Title: DLD1 (D-lactate dehydrogenase (cytochrome)) in Candida albicans

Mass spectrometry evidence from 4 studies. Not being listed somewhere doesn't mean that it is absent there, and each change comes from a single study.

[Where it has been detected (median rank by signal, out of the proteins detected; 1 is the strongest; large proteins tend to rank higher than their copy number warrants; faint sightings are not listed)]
  cultured cells | no. 2200 of 3600 (3 studies, 1900 to 2300)

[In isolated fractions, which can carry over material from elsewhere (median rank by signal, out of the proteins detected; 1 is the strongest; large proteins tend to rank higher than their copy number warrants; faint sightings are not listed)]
  cultured cells, mitochondria | no. 400 of 2000 (1 study)

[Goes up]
  Candida albicans cells | 60 min copper stress vs before copper, wild type | 2x (n=2)

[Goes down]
  Candida albicans SC5314 cells | Spider medium vs YNB minimal medium | 3.2x (n=4)